## Mouse NSC-34 nuclear proteins captured by Malat1 fragment 2 versus a control RNA

This pull-down used the second of 14 consecutive 500-nucleotide segments of the mouse nuclear long non-coding RNA Malat1, counted from the 5′ end. The segment was transcribed in vitro with a biotin-binding aptamer and immobilised on streptavidin beads. It was then incubated with nuclear extract of NSC-34 motor-neuron-like cells. Bound proteins were compared with those on an unrelated control RNA by dimethyl labelling with a label swap.

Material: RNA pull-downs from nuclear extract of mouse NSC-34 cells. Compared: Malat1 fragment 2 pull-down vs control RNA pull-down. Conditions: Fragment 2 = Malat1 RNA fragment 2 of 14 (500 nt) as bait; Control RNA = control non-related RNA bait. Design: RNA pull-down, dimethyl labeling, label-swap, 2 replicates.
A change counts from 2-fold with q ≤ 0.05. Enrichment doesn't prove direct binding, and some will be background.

Of 655 proteins tested, 3 were enriched.

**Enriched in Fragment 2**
Gene,Name,Factor,Replicates agreeing
Hnrnpa2b1,Heterogeneous nuclear ribonucleoproteins A2/B1,3.2x,2/2
Dhx9,ATP-dependent RNA helicase A,2.4x,2/2
Adarb1,Double-stranded RNA-specific editase 1,2.3x,2/2

hnRNP A2/B1, the double-stranded RNA helicase Dhx9 and the editing enzyme ADAR2 (Adarb1) are enriched; all three are RNA-binding proteins. This is an in vitro binding assay in nuclear extract.